Title: Zinc finger protein 808 (Zfp808) in Mus musculus

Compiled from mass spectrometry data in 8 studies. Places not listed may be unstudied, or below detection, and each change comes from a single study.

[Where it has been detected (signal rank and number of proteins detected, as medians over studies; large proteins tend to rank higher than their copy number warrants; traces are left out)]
  embryonic stem cells | #3300 of 5900 (2 studies, 3300 to 3400)
  thymus | #5500 of 8000 (1 study)

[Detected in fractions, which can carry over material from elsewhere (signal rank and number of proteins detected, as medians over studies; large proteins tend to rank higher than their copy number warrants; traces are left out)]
  embryonic stem cells, chromatin | #1000 of 7900 (1 study)
  embryonic stem cells, nucleus | #900 of 3100 (1 study)

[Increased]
  CD3/CD28 stimulation for 48 h vs not stimulated, Foxk1 knockout — CD8+ T cells from wild-type mice — 2.7x (n=4)
  CYLD-deficient vs wild-type, day 4 of reprogramming — mouse embryonic fibroblasts and early iPSC colonies during reprogramming with Yamanaka factors — 1.7x (n=3)
  day 3 vs day 0 of reprogramming, CYLD-deficient — mouse embryonic fibroblasts and early iPSC colonies during reprogramming with Yamanaka factors — 1.7x (n=3)

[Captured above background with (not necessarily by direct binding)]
  TRF2 ChIP vs IgG ChIP — ChIP pull-downs of crosslinked chromatin from mouse R1E embryonic stem cells — quantified only in TRF2 ChIP (n=4)